## Danio rerio Glutathione S-transferase kappa (gstk1)

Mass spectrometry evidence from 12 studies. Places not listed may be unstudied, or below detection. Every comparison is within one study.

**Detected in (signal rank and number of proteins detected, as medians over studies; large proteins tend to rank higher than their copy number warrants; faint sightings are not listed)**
ventricle | rank 130 of 5000 (1 study)
atrium | rank 140 of 5300 (1 study)
heart | rank 100 of 1200 (1 study)
heart atrium | rank 160 of 830 (1 study)
heart ventricle | rank 140 of 440 (1 study)
liver | rank 470 of 3000 (2 studies, 440 to 500)
larval trunk | rank 1400 of 5700 (1 study)
PAC2 cells | rank 1600 of 6400 (1 study)
larva | rank 1800 of 6000 (1 study)
eye | rank 1800 of 2700 (1 study)
sperm | rank 2500 of 4700 (1 study)
embryo | rank 3900 of 7700 (1 study)

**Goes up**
bbs1 knockout vs wild type, in whole eyes of adult zebrafish: 4.3× (n=4)
day 28 (late stationary phase) vs day 4 (early exponential phase), in zebrafish PAC2 embryonic cell line cultured cells: 2.6× (n=3)
day 18 (early stationary phase) vs day 7 (mid-exponential phase), in zebrafish PAC2 embryonic cell line cultured cells: 1.6× (n=3)